**Membrin, Probable Golgi SNAP receptor complex member 2 in Drosophila melanogaster**

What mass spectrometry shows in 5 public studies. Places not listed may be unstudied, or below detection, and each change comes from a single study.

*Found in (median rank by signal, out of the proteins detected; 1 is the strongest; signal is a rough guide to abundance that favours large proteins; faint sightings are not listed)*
- male accessory gland [rank 970 of 1500 (1 study)]
- testis [rank 2300 of 5700 (1 study)]
- S2R+ cells [rank 2300 of 4200 (1 study)]

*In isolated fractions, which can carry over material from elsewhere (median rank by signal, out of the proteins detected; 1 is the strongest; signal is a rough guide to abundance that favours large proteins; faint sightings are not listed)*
- L2-4 cells, soluble nuclear extract [rank 890 of 3800 (1 study)]
- S2 cells, lipid droplets [rank 960 of 4100 (1 study)]

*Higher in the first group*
- Drosophila S2R+ cells; Fl(2)d knockdown vs lacZ control knockdown: 1.6× (n=4)